## Proteome of human PC3 prostate cancer cell lysate [1-392 of 3924]

PC3 is an androgen-independent human prostate cancer cell line, derived from a bone metastasis. It lacks androgen receptor signalling and has a more mesenchymal, highly motile character than androgen-sensitive lines. The cells were grown in bioreactor flasks with a trace of exosome-depleted serum and lysed as the cellular reference for vesicles from the same cultures.

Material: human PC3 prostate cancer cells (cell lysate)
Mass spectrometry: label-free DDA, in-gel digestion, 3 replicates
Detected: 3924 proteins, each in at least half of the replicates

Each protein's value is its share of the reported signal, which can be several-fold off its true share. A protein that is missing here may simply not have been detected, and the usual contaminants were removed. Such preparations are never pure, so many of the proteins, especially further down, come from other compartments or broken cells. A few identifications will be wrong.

FLNB (Filamin-B): 8.4%; PLEC (Plectin): 5.7%; FLNA (Filamin-A): 4.5%; MYH9 (Myosin-9): 3.3%; PKM (Pyruvate kinase PKM): 1.6%; HSPA8 (Heat shock cognate 71 kDa protein): 1.6%; EEF1A1 (Elongation factor 1-alpha 1): 1.5%; ACTB (Actin, cytoplasmic 1): 1.4%; HSP90AB1 (Heat shock protein HSP 90-beta): 1.4%; PGAM1 (Phosphoglycerate mutase 1): 1.2%; GAPDH (Glyceraldehyde-3-phosphate dehydrogenase): 1.2%; HSPA5 (Endoplasmic reticulum chaperone BiP): 1.1%; CLTC (Clathrin heavy chain 1): 1%; DYNC1H1 (Cytoplasmic dynein 1 heavy chain 1): 0.99%; ENO1 (Alpha-enolase): 0.98%; PGK1 (Phosphoglycerate kinase 1): 0.98%; HSP90B1 (Endoplasmin): 0.85%; LDHA (L-lactate dehydrogenase A chain): 0.83%; RPS27A (Ubiquitin-ribosomal protein eS31 fusion protein): 0.82%; ACTN4 (Alpha-actinin-4): 0.8%; FLNC (Filamin-C): 0.79%; FASN (Fatty acid synthase): 0.73%; TUBA1C (Tubulin alpha-1C chain): 0.7%; SPTBN1 (Spectrin beta chain, non-erythrocytic 1): 0.63%; UBA1 (Ubiquitin-like modifier-activating enzyme 1): 0.58%; HSP90AA1 (Heat shock protein HSP 90-alpha): 0.56%; ANXA2 (Annexin A2): 0.56%.
SPTAN1 (Spectrin alpha chain, non-erythrocytic 1): 0.54%; VCL (Vinculin): 0.54%; P4HB (Protein disulfide-isomerase): 0.53%; CSE1L (Exportin-2): 0.52%; MSN (Moesin): 0.5%; EEF2 (Elongation factor 2): 0.48%; IGF2R (Cation-independent mannose-6-phosphate receptor): 0.46%; CALR (Calreticulin): 0.45%; TUBB (Tubulin beta chain): 0.43%; ITGA2 (Integrin alpha-2): 0.4%; VCP (Transitional endoplasmic reticulum ATPase): 0.39%; HSPA1B (Heat shock 70 kDa protein 1B): 0.37%; PDIA3 (Protein disulfide-isomerase A3): 0.36%; DDB1 (DNA damage-binding protein 1): 0.36%; HSPA9 (Stress-70 protein, mitochondrial): 0.35%; CAD (Multifunctional protein CAD): 0.35%; ANXA6 (Annexin A6): 0.35%; TKT (Transketolase): 0.34%; SF3B3 (Splicing factor 3B subunit 3): 0.34%; SLC25A3 (Solute carrier family 25 member 3): 0.33%; ALDOA (Fructose-bisphosphate aldolase A): 0.32%; GANAB (Neutral alpha-glucosidase AB): 0.32%; NUP210 (Nuclear pore membrane glycoprotein 210): 0.32%; H4C1 (Histone H4): 0.3%; KTN1 (Kinectin): 0.29%; TPI1 (Triosephosphate isomerase): 0.29%; PYGB (Glycogen phosphorylase, brain form): 0.29%.
DHRS7 (Dehydrogenase/reductase SDR family member 7): 0.28%; HSPD1 (60 kDa heat shock protein, mitochondrial): 0.27%; PDIA4 (Protein disulfide-isomerase A4): 0.26%; YWHAZ (14-3-3 protein zeta/delta): 0.26%; SLC25A5 (ADP/ATP translocase 2): 0.26%; RPN2 (Dolichyl-diphosphooligosaccharide--protein glycosyltransferase subunit 2): 0.25%; NPC1 (NPC intracellular cholesterol transporter 1): 0.24%; GPI (Glucose-6-phosphate isomerase): 0.24%; NPEPPS (Puromycin-sensitive aminopeptidase): 0.24%; RPN1 (Dolichyl-diphosphooligosaccharide--protein glycosyltransferase subunit 1): 0.23%; GOT1 (Aspartate aminotransferase, cytoplasmic): 0.23%; ACTN1 (Alpha-actinin-1): 0.23%; SNRNP200 (U5 small nuclear ribonucleoprotein 200 kDa helicase): 0.23%; COPB2 (Coatomer subunit beta'): 0.22%; PRKDC (DNA-dependent protein kinase catalytic subunit): 0.22%; PSMD2 (26S proteasome non-ATPase regulatory subunit 2): 0.22%; PRPF8 (Pre-mRNA-processing-splicing factor 8): 0.22%; COPA (Coatomer subunit alpha): 0.21%; MYH10 (Myosin-10): 0.21%; TFRC (Transferrin receptor protein 1): 0.21%; PRDX6 (Peroxiredoxin-6): 0.21%; HK1 (Hexokinase-1): 0.21%; ATP1A1 (Sodium/potassium-transporting ATPase subunit alpha-1): 0.21%; CANX (Calnexin): 0.21%; NME1 (Nucleoside diphosphate kinase A): 0.2%; ANXA5 (Annexin A5): 0.2%; TARS1 (Threonine--tRNA ligase 1, cytoplasmic): 0.2%.
LRPPRC (Leucine-rich PPR motif-containing protein, mitochondrial): 0.19%; MYOF (Myoferlin): 0.19%; DHX9 (ATP-dependent RNA helicase A): 0.19%; KPNB1 (Importin subunit beta-1): 0.18%; ITGB1 (Integrin beta-1): 0.18%; H2AC18 (Histone H2A type 2-A): 0.18%; SND1 (Staphylococcal nuclease domain-containing protein 1): 0.18%; PLS3 (Plastin-3): 0.18%; VIM (Vimentin): 0.18%; NCL (Nucleolin): 0.18%; PRDX1 (Peroxiredoxin-1): 0.18%; RAN (GTP-binding nuclear protein Ran): 0.17%; ATP2A2 (Sarcoplasmic/endoplasmic reticulum calcium ATPase 2): 0.17%; XRCC5 (X-ray repair cross-complementing protein 5): 0.16%; H2BC18 (Histone H2B type 2-F): 0.16%; PPIA (Peptidyl-prolyl cis-trans isomerase A): 0.16%; TLN1 (Talin-1): 0.16%; EIF4A1 (Eukaryotic initiation factor 4A-I): 0.15%; GCN1 (Stalled ribosome sensor GCN1): 0.15%; EEF1G (Elongation factor 1-gamma): 0.15%; IQGAP1 (Ras GTPase-activating-like protein IQGAP1): 0.14%; GARS1 (Glycine--tRNA ligase): 0.14%; MTHFD1 (C-1-tetrahydrofolate synthase, cytoplasmic): 0.14%; VDAC2 (Non-selective voltage-gated ion channel VDAC2): 0.14%; STT3A (Dolichyl-diphosphooligosaccharide--protein glycosyltransferase subunit STT3A): 0.14%; PARP1 (Poly [ADP-ribose] polymerase 1): 0.14%; AHCY (Adenosylhomocysteinase): 0.13%.
XPO1 (Exportin-1): 0.13%; XRCC6 (X-ray repair cross-complementing protein 6): 0.13%; LDHB (L-lactate dehydrogenase B chain): 0.13%; LRP1 (Prolow-density lipoprotein receptor-related protein 1): 0.13%; TMEM205 (Transmembrane protein 205): 0.12%; CFL1 (Cofilin-1): 0.12%; UPF1 (Regulator of nonsense transcripts 1): 0.12%; DSP (Desmoplakin): 0.12%; MACF1 (Microtubule-actin cross-linking factor 1, isoforms 1/2/3/4/5): 0.12%; RTN4 (Reticulon-4): 0.12%; HACD3 (Very-long-chain (3R)-3-hydroxyacyl-CoA dehydratase 3): 0.12%; FSCN1 (Fascin): 0.12%; MDH2 (Malate dehydrogenase, mitochondrial): 0.12%; HSPH1 (Heat shock protein 105 kDa): 0.12%; HNRNPA2B1 (Heterogeneous nuclear ribonucleoproteins A2/B1): 0.12%; YWHAE (14-3-3 protein epsilon): 0.12%; EPRS1 (Bifunctional glutamate/proline--tRNA ligase): 0.12%; AARS1 (Alanine--tRNA ligase, cytoplasmic): 0.12%; CCT8 (T-complex protein 1 subunit theta): 0.11%; TCP1 (T-complex protein 1 subunit alpha): 0.11%; CAND1 (Cullin-associated NEDD8-dissociated protein 1): 0.11%; STIP1 (Stress-induced-phosphoprotein 1): 0.11%; IARS1 (Isoleucine--tRNA ligase, cytoplasmic): 0.11%; CKAP4 (Cytoskeleton-associated protein 4): 0.11%; ERO1A (ERO1-like protein alpha): 0.11%; RPS3 (Small ribosomal subunit protein uS3): 0.11%; TGM2 (Protein-glutamine gamma-glutamyltransferase 2): 0.11%.
GOLGB1 (Golgin subfamily B member 1): 0.1%; NME2 (Nucleoside diphosphate kinase B): 0.1%; TXNRD1 (Thioredoxin reductase 1, cytoplasmic): 0.1%; EIF3B (Eukaryotic translation initiation factor 3 subunit B): 0.1%; WDR1 (WD repeat-containing protein 1): 0.099%; PFN1 (Profilin-1): 0.099%; EFTUD2 (116 kDa U5 small nuclear ribonucleoprotein component): 0.098%; SYNCRIP (Heterogeneous nuclear ribonucleoprotein Q): 0.097%; PGM1 (Phosphoglucomutase-1): 0.096%; CAPN2 (Calpain-2 catalytic subunit): 0.096%; RACK1 (Small ribosomal subunit protein RACK1): 0.096%; ACO2 (Aconitate hydratase, mitochondrial): 0.095%; ACADVL (Very long-chain specific acyl-CoA dehydrogenase, mitochondrial): 0.095%; HADHA (Trifunctional enzyme subunit alpha, mitochondrial): 0.094%; HSPA4 (Heat shock 70 kDa protein 4): 0.093%; ERMP1 (Endoplasmic reticulum metallopeptidase 1): 0.093%; IPO5 (Importin-5): 0.093%; ATP5F1A (ATP synthase F(1) complex subunit alpha, mitochondrial): 0.092%; RPSA (Small ribosomal subunit protein uS2): 0.092%; SLC3A2 (Amino acid transporter heavy chain SLC3A2): 0.09%; LMNA (Prelamin-A/C): 0.09%; MMS19 (MMS19 nucleotide excision repair protein homolog): 0.089%; FERMT2 (Fermitin family homolog 2): 0.089%; COPB1 (Coatomer subunit beta): 0.089%; VDAC1 (Non-selective voltage-gated ion channel VDAC1): 0.088%; ILF3 (Interleukin enhancer-binding factor 3): 0.088%; COL6A1 (Collagen alpha-1(VI) chain): 0.086%.
UGGT1 (UDP-glucose:glycoprotein glucosyltransferase 1): 0.085%; AP2B1 (AP-2 complex subunit beta): 0.085%; EIF2S3 (Eukaryotic translation initiation factor 2 subunit 3): 0.085%; PABPC1 (Polyadenylate-binding protein 1): 0.085%; QARS1 (Glutamine--tRNA ligase): 0.084%; CPT1A (Carnitine O-palmitoyltransferase 1, liver isoform): 0.084%; PDIA6 (Protein disulfide-isomerase A6): 0.083%; CLIC1 (Chloride intracellular channel protein 1): 0.083%; PRDX2 (Peroxiredoxin-2): 0.082%; CCT4 (T-complex protein 1 subunit delta): 0.082%; SHMT2 (Serine hydroxymethyltransferase, mitochondrial): 0.081%; SEC24C (Protein transport protein Sec24C): 0.081%; LRBA (Lipopolysaccharide-responsive and beige-like anchor protein): 0.08%; PSMD1 (26S proteasome non-ATPase regulatory subunit 1): 0.08%; TOP1 (DNA topoisomerase 1): 0.079%; LAMA5 (Laminin subunit alpha-5): 0.079%; ATIC (Bifunctional purine biosynthesis protein ATIC): 0.077%; LCP1 (Plastin-2): 0.076%; PPIB (Peptidyl-prolyl cis-trans isomerase B): 0.076%; PFKP (ATP-dependent 6-phosphofructokinase, platelet type): 0.076%; LTA4H (Leukotriene A-4 hydrolase): 0.074%; VPS35 (Vacuolar protein sorting-associated protein 35): 0.073%; CD47 (Leukocyte surface antigen CD47): 0.073%; LARS1 (Leucine--tRNA ligase, cytoplasmic): 0.073%; ANPEP (Aminopeptidase N): 0.072%; RRP12 (RRP12-like protein): 0.072%; PLOD1 (Procollagen-lysine,2-oxoglutarate 5-dioxygenase 1): 0.072%.
FN1 (Fibronectin): 0.072%; TM9SF4 (Transmembrane 9 superfamily member 4): 0.072%; USP9X (Ubiquitin carboxyl-terminal hydrolase 9X): 0.071%; PAICS (Bifunctional phosphoribosylaminoimidazole carboxylase/phosphoribosylaminoimidazole succinocarboxamide synthetase): 0.071%; RPS9 (Small ribosomal subunit protein uS4): 0.071%; HNRNPA1 (Heterogeneous nuclear ribonucleoprotein A1): 0.071%; DDX39A (ATP-dependent RNA helicase DDX39A): 0.07%; VARS1 (Valine--tRNA ligase): 0.07%; ASPH (Aspartyl/asparaginyl beta-hydroxylase): 0.069%; CTNNA1 (Catenin alpha-1): 0.069%; ABCE1 (ATP-binding cassette sub-family E member 1): 0.068%; CCT7 (T-complex protein 1 subunit eta): 0.068%; GDI2 (Rab GDP dissociation inhibitor beta): 0.068%; HYOU1 (Hypoxia up-regulated protein 1): 0.068%; CCT6A (T-complex protein 1 subunit zeta): 0.068%; RPS4X (Small ribosomal subunit protein eS4, X isoform): 0.067%; GSTP1 (Glutathione S-transferase P): 0.067%; EIF3A (Eukaryotic translation initiation factor 3 subunit A): 0.066%; SFXN3 (Sideroflexin-3): 0.066%; HNRNPU (Heterogeneous nuclear ribonucleoprotein U): 0.066%; ANXA1 (Annexin A1): 0.066%; G6PD (Glucose-6-phosphate 1-dehydrogenase): 0.066%; MDH1 (Malate dehydrogenase, cytoplasmic): 0.065%; DARS1 (Aspartate--tRNA ligase, cytoplasmic): 0.065%; IPO7 (Importin-7): 0.065%; DPP3 (Dipeptidyl peptidase 3): 0.064%; ILF2 (Interleukin enhancer-binding factor 2): 0.064%.
CAT (Catalase): 0.064%; CPNE3 (Copine-3): 0.064%; CCT3 (T-complex protein 1 subunit gamma): 0.064%; RPL7 (Large ribosomal subunit protein uL30): 0.064%; ATP5F1B (ATP synthase F(1) complex subunit beta, mitochondrial): 0.063%; CORO1C (Coronin-1C): 0.063%; SDHA (Succinate dehydrogenase [ubiquinone] flavoprotein subunit, mitochondrial): 0.063%; PSMA7 (Proteasome subunit alpha type-7): 0.063%; MOGS (Mannosyl-oligosaccharide glucosidase): 0.062%; PRKCSH (Glucosidase 2 subunit beta): 0.062%; DDX1 (ATP-dependent RNA helicase DDX1): 0.061%; GPD2 (Glycerol-3-phosphate dehydrogenase, mitochondrial): 0.061%; PFKL (ATP-dependent 6-phosphofructokinase, liver type): 0.061%; TALDO1 (Transaldolase): 0.061%; FKBP4 (Peptidyl-prolyl cis-trans isomerase FKBP4): 0.061%; ANXA11 (Annexin A11): 0.06%; CS (Citrate synthase, mitochondrial): 0.06%; SEC61A1 (Protein transport protein Sec61 subunit alpha isoform 1): 0.059%; GBE1 (1,4-alpha-glucan-branching enzyme): 0.059%; GOT2 (Aspartate aminotransferase, mitochondrial): 0.058%; RPL6 (Large ribosomal subunit protein eL6): 0.058%; ATP9A (Probable phospholipid-transporting ATPase IIA): 0.058%; MAP1B (Microtubule-associated protein 1B): 0.058%; PRMT1 (Protein arginine N-methyltransferase 1): 0.057%; TPR (Nucleoprotein TPR): 0.057%; KIF5B (Kinesin-1 heavy chain): 0.057%; RPLP0 (Large ribosomal subunit protein uL10): 0.057%.
CCT2 (T-complex protein 1 subunit beta): 0.057%; LGALS3 (Galectin-3): 0.057%; H3C1 (Histone H3.1): 0.056%; PHGDH (D-3-phosphoglycerate dehydrogenase): 0.056%; NARS1 (Asparagine--tRNA ligase, cytoplasmic): 0.054%; KRT18 (Keratin, type I cytoskeletal 18): 0.054%; EIF2A (Eukaryotic translation initiation factor 2A): 0.054%; RPS2 (Small ribosomal subunit protein uS5): 0.053%; RPL3 (Large ribosomal subunit protein uL3): 0.053%; HSPG2 (Basement membrane-specific heparan sulfate proteoglycan core protein): 0.053%; IMPDH2 (Inosine-5'-monophosphate dehydrogenase 2): 0.053%; COPG1 (Coatomer subunit gamma-1): 0.053%; IMMT (MICOS complex subunit MIC60): 0.053%; HUWE1 (E3 ubiquitin-protein ligase HUWE1): 0.053%; SLC16A3 (Monocarboxylate transporter 4): 0.052%; SUPT16H (FACT complex subunit SPT16): 0.052%; COL12A1 (Collagen alpha-1(XII) chain): 0.052%; UBR4 (E3 ubiquitin-protein ligase UBR4): 0.051%; DDOST (Dolichyl-diphosphooligosaccharide--protein glycosyltransferase 48 kDa subunit): 0.051%; IARS2 (Isoleucine--tRNA ligase, mitochondrial): 0.05%; TOP2B (DNA topoisomerase 2-beta): 0.05%; CUL2 (Cullin-2): 0.05%; EIF2S1 (Eukaryotic translation initiation factor 2 subunit 1): 0.05%; EMC1 (ER membrane protein complex subunit 1): 0.05%; HM13 (Signal peptide peptidase): 0.05%; ITGA3 (Integrin alpha-3): 0.05%; TRAP1 (Heat shock protein 75 kDa, mitochondrial): 0.05%.
RPL7A (Large ribosomal subunit protein eL8): 0.049%; TECR (Very-long-chain enoyl-CoA reductase): 0.049%; HMGB1 (High mobility group protein B1): 0.049%; LGALS1 (Galectin-1): 0.049%; PA2G4 (Proliferation-associated protein 2G4): 0.049%; EZR (Ezrin): 0.049%; ANXA7 (Annexin A7): 0.048%; PTBP1 (Polypyrimidine tract-binding protein 1): 0.048%; CARS1 (Cysteine--tRNA ligase, cytoplasmic): 0.048%; CAP1 (Adenylyl cyclase-associated protein 1): 0.048%; OGDH (2-oxoglutarate dehydrogenase complex component E1): 0.048%; DHX15 (ATP-dependent RNA helicase DHX15): 0.048%; UBA6 (Ubiquitin-like modifier-activating enzyme 6): 0.048%; PDCD6IP (Programmed cell death 6-interacting protein): 0.048%; CSTB (Cystatin-B): 0.047%; DDX17 (Probable ATP-dependent RNA helicase DDX17): 0.047%; LMAN1 (Protein ERGIC-53): 0.047%; DPP9 (Dipeptidyl peptidase 9): 0.047%; EIF5A (Eukaryotic translation initiation factor 5A-1): 0.047%; ME1 (NADP-dependent malic enzyme): 0.047%; H3Y2 (Histone H3.X): 0.047%; EML4 (Echinoderm microtubule-associated protein-like 4): 0.047%; RAB10 (Ras-related protein Rab-10): 0.047%; HNRNPK (Heterogeneous nuclear ribonucleoprotein K): 0.047%; RPS18 (Small ribosomal subunit protein uS13): 0.046%; PSMA6 (Proteasome subunit alpha type-6): 0.046%; RPS13 (Small ribosomal subunit protein uS15): 0.046%.
COX15 (Heme A synthase COX15): 0.046%; XPOT (Exportin-T): 0.046%; SLC16A1 (Monocarboxylate transporter 1): 0.045%; SF3B1 (Splicing factor 3B subunit 1): 0.045%; PHB2 (Prohibitin-2): 0.045%; ACLY (ATP-citrate synthase): 0.045%; MAGOHB (Protein mago nashi homolog 2): 0.045%; GNAI2 (Guanine nucleotide-binding protein G(i) subunit alpha-2): 0.045%; EIF3L (Eukaryotic translation initiation factor 3 subunit L): 0.044%; P4HA1 (Prolyl 4-hydroxylase subunit alpha-1): 0.044%; SLC25A6 (ADP/ATP translocase 3): 0.044%; FABP5 (Fatty acid-binding protein 5): 0.044%; GART (Trifunctional purine biosynthetic protein adenosine-3): 0.044%; LONP1 (Lon protease homolog, mitochondrial): 0.044%; PSMD11 (26S proteasome non-ATPase regulatory subunit 11): 0.044%; PPP2R1A (Serine/threonine-protein phosphatase 2A 65 kDa regulatory subunit A alpha isoform): 0.043%; ACACA (Acetyl-CoA carboxylase 1): 0.043%; NOMO2 (BOS complex subunit NOMO2): 0.043%; ESYT1 (Extended synaptotagmin-1): 0.043%; PTGR1 (Prostaglandin reductase 1): 0.043%; TXNDC5 (Thioredoxin domain-containing protein 5): 0.042%; NCEH1 (Neutral cholesterol ester hydrolase 1): 0.042%; RNF213 (E3 ubiquitin-protein ligase RNF213): 0.042%; USP5 (Ubiquitin carboxyl-terminal hydrolase 5): 0.042%; RRBP1 (Ribosome-binding protein 1): 0.042%; COLGALT1 (Procollagen galactosyltransferase 1): 0.042%; CDCP1 (CUB domain-containing protein 1): 0.042%.
PGD (6-phosphogluconate dehydrogenase, decarboxylating): 0.042%; KARS1 (Lysine--tRNA ligase): 0.042%; DERL1 (Derlin-1): 0.041%; ALDH1A3 (Retinaldehyde dehydrogenase 3): 0.041%; HK2 (Hexokinase-2): 0.041%; RARS1 (Arginine--tRNA ligase, cytoplasmic): 0.041%; ARF1 (ADP-ribosylation factor 1): 0.041%; MARS1 (Methionine--tRNA ligase, cytoplasmic): 0.041%; FARSB (Phenylalanine--tRNA ligase beta subunit): 0.041%; PRPF19 (Pre-mRNA-processing factor 19): 0.041%; CTNNB1 (Catenin beta-1): 0.041%; FECH (Ferrochelatase, mitochondrial): 0.04%; TUBA4A (Tubulin alpha-4A chain): 0.04%; PYGL (Glycogen phosphorylase, liver form): 0.04%; KPNA2 (Importin subunit alpha-1): 0.039%; RTN3 (Reticulon-3): 0.039%; NRP1 (Neuropilin-1): 0.039%; ALDOC (Fructose-bisphosphate aldolase C): 0.039%; RECQL (ATP-dependent DNA helicase Q1): 0.039%; AIFM1 (Apoptosis-inducing factor 1, mitochondrial): 0.039%; PRDX4 (Peroxiredoxin-4): 0.039%; HNRNPH1 (Heterogeneous nuclear ribonucleoprotein H): 0.039%; HARS1 (Histidine--tRNA ligase, cytoplasmic): 0.039%; PHB1 (Prohibitin 1): 0.039%; SEC23B (Protein transport protein Sec23B): 0.039%; TMEM33 (Transmembrane protein 33): 0.039%; MYADM (Myeloid-associated differentiation marker): 0.038%.
PSAT1 (Phosphoserine aminotransferase): 0.038%; APMAP (Adipocyte plasma membrane-associated protein): 0.038%; RUVBL1 (RuvB-like 1): 0.038%; YWHAQ (14-3-3 protein theta): 0.038%; APEH (Acylamino-acid-releasing enzyme): 0.038%; KRT8 (Keratin, type II cytoskeletal 8): 0.038%; ELOVL1 (Very long chain fatty acid elongase 1): 0.037%; YWHAB (14-3-3 protein beta/alpha): 0.037%; EIF3C (Eukaryotic translation initiation factor 3 subunit C): 0.037%; TMEM43 (Transmembrane protein 43): 0.037%; GFPT1 (Glutamine--fructose-6-phosphate aminotransferase [isomerizing] 1): 0.037%; LRRC59 (Leucine-rich repeat-containing protein 59): 0.037%; DNAJC13 (DnaJ homolog subfamily C member 13): 0.036%; ITGB4 (Integrin beta-4): 0.036%; TRAM1 (Translocating chain-associated membrane protein 1): 0.036%; HNRNPD (Heterogeneous nuclear ribonucleoprotein D0): 0.036%; LAMC1 (Laminin subunit gamma-1): 0.036%; SEC31A (Protein transport protein Sec31A): 0.036%; ENO2 (Gamma-enolase): 0.036%; CARM1 (Histone-arginine methyltransferase CARM1): 0.036%; TRIM25 (E3 ubiquitin/ISG15 ligase TRIM25): 0.036%; USO1 (General vesicular transport factor p115): 0.036%; RAB14 (Ras-related protein Rab-14): 0.036%; DLST (Dihydrolipoyllysine-residue succinyltransferase component of 2-oxoglutarate dehydrogenase complex, mitochondrial): 0.036%; ACSL3 (Fatty acid CoA ligase Acsl3): 0.035%; RAB7A (Ras-related protein Rab-7a): 0.035%; PI4K2A (Phosphatidylinositol 4-kinase type 2-alpha): 0.035%.
HNRNPUL2 (Heterogeneous nuclear ribonucleoprotein U-like protein 2): 0.035%; CERS2 (Ceramide synthase 2): 0.035%; PLOD2 (Procollagen-lysine,2-oxoglutarate 5-dioxygenase 2): 0.035%; RER1 (Protein RER1): 0.035%; USP11 (Ubiquitin carboxyl-terminal hydrolase 11): 0.035%; LMAN2 (Vesicular integral-membrane protein VIP36): 0.034%; PSMA1 (Proteasome subunit alpha type-1): 0.034%; HDLBP (Vigilin): 0.034%; TUFM (Elongation factor Tu, mitochondrial): 0.034%; PSMA3 (Proteasome subunit alpha type-3): 0.034%; DPYSL2 (Dihydropyrimidinase-related protein 2): 0.034%; FH (Fumarate hydratase, mitochondrial): 0.034%; EIF5B (Eukaryotic translation initiation factor 5B): 0.034%; ARL6IP5 (PRA1 family protein 3): 0.034%.

Large actin-binding and cytolinker proteins lead the list: filamin-B, plectin, filamin-A and non-muscle myosin-9, with alpha-actinin-4, vinculin and moesin close behind. Glycolytic enzymes and ER chaperones are also abundant. Integrin alpha-2 ranks among the top proteins, consistent with the adhesive, migratory nature of these cells.